**Pseudomonas aeruginosa pstB (Phosphate import ATP-binding protein PstB)**

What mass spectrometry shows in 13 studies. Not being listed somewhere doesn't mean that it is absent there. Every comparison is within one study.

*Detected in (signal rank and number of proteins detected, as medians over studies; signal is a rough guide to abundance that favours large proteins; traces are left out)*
  cultured cells (Pseudomonas aeruginosa with Pseudomonas phage WCHPA-P1): rank 940 of 3400 (1 study)
  cultured cells (Pseudomonas aeruginosa with Pseudomonas phage phiKZ): rank 1200 of 3000 (2 studies, 880 to 1500)
  cultured cells: rank 1400 of 3000 (11 studies, middle half 1100 to 1800)

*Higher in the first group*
  Pseudomonas aeruginosa clinical isolate LESB58 grown in cation-adjusted Mueller-Hinton broth | carbenicillin (4 h) vs untreated 4 h control | 1.6x (n=4)